## ABCG36 ABC transporter G family member 36 in Arabidopsis thaliana [Q9XIE2]

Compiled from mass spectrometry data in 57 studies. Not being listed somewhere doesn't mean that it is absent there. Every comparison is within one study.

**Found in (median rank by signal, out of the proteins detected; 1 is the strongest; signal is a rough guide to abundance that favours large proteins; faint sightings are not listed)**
• leaf epidermis (Arabidopsis thaliana with Fusarium graminearum)  rank 38 of 3600 (1 study)
• leaf epidermis  rank 52 of 3700 (1 study)
• root  rank 360 of 5700 (6 studies, 97 to 1400)
• rosette  rank 450 of 2700 (4 studies, 390 to 480)
• shoot  rank 590 of 4400 (5 studies, 350 to 1400)
• leaf trichomes  rank 330 of 940 (1 study)
• whole plant  rank 950 of 4600 (5 studies, 170 to 1800)
• seedling  rank 970 of 4300 (13 studies, middle half 590 to 1700)
• leaf  rank 750 of 2500 (15 studies, middle half 420 to 1000)
• seedling (Arabidopsis thaliana with Actinacidiphila cocklensis)  rank 950 of 2400 (1 study)
• cultured cells  rank 1500 of 4700 (2 studies, 1200 to 1900)
• seedling (Arabidopsis thaliana with Actinacidiphila bryophytorum)  rank 1100 of 2400 (1 study)
• cell suspension culture  rank 3200 of 4800 (1 study)

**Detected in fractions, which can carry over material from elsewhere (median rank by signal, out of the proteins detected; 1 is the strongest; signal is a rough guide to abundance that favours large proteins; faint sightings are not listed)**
• root, plasma membrane  rank 13 of 4800 (1 study)
• leaf, lipid droplets  rank 5 of 140 (1 study)
• leaf, Golgi apparatus  rank 19 of 730 (1 study)
• leaf, membranes  rank 74 of 2000 (2 studies, 57 to 90)
• cultured cells, clathrin-coated vesicles  rank 150 of 3400 (1 study)
• leaf, cell wall  rank 210 of 2300 (1 study)

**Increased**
• rosette leaves of hydroponically grown Arabidopsis thaliana Col-0 plants; iron deficiency vs control: 2.3-fold (n=4)
• leaves of 28-day-old Arabidopsis thaliana plants; pNHP1 line vs wild type: 1.6-fold (n=3)
• leaves of 28-day-old Arabidopsis thaliana plants; pNHP2 line vs wild type: 1.7-fold (n=3)
• seeds of Arabidopsis thaliana accession Col-0; imbibed (48 h) vs after-ripened seeds, monosomal fraction: 3.3-fold (n=3)
• 12-day-old Arabidopsis thaliana seedlings; snap33-1 mutant vs wild type: 1.6-fold (n=3)

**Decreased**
• roots of 14-day-old Arabidopsis thaliana seedlings grown on MS Gelzan plates; proUBQ10::sfGFP-MfnG (OMY-producing) vs wild type: 1.6-fold (n=3)
• seeds of Arabidopsis thaliana accession Cvi-0 vs seeds of Arabidopsis thaliana accession Col-0; Cvi-0 vs Col-0, imbibed seeds, monosomal fraction: 3.2-fold (n=3)
• seeds of Arabidopsis thaliana accession Cvi-0 vs seeds of Arabidopsis thaliana accession Col-0; Cvi-0 vs Col-0, imbibed seeds, polysomal fraction: 5.2-fold (n=3)
• Arabidopsis thaliana plants; carbon starvation vs control with carbon, in atg5 knockout: 1.5-fold (n=4)
• Arabidopsis thaliana plants; carbon starvation vs control with carbon, in atg7 knockout: 2-fold (n=4)
• Arabidopsis thaliana plants; carbon starvation vs control with carbon, in atg8 nine-gene mutant: 2-fold (n=4)

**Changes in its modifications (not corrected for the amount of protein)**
• K102 ubiquitination (K-ε-GG) (Q9XIE2): 10-day-old Arabidopsis thaliana seedlings; dexamethasone (10 µM, 6 h, VND7 induction) vs mock, in VND7-VP16-GR line: 1.5-fold lower (n=4)
• K1110 ubiquitination (K-ε-GG) (Q9XIE2): 10-day-old Arabidopsis thaliana seedlings; dexamethasone (10 µM, 6 h, VND7 induction) vs mock, in VND7-VP16-GR line: 1.9-fold lower (n=4)
• K1123 ubiquitination (K-ε-GG) (Q9XIE2): 10-day-old Arabidopsis thaliana seedlings; dexamethasone (10 µM, 6 h, VND7 induction) vs mock, in VND7-VP16-GR line: 2.1-fold lower (n=4)
• K441 ubiquitination (K-ε-GG) (Q9XIE2): 10-day-old Arabidopsis thaliana seedlings; dexamethasone (10 µM, 6 h, VND7 induction) vs mock, in VND7-VP16-GR line: 2.6-fold lower (n=4)
• K492 ubiquitination (K-ε-GG) (Q9XIE2): 10-day-old Arabidopsis thaliana seedlings; dexamethasone (10 µM, 6 h, VND7 induction) vs mock, in VND7-VP16-GR line: 1.6-fold lower (n=4)
• K607 ubiquitination (K-ε-GG) (Q9XIE2): 10-day-old Arabidopsis thaliana seedlings; dexamethasone (10 µM, 6 h, VND7 induction) vs mock, in VND7-VP16-GR line: 3-fold lower (n=4)
• K88 ubiquitination (K-ε-GG) (Q9XIE2): 10-day-old Arabidopsis thaliana seedlings; dexamethasone (10 µM, 6 h, VND7 induction) vs mock, in VND7-VP16-GR line: 2.5-fold lower (n=4)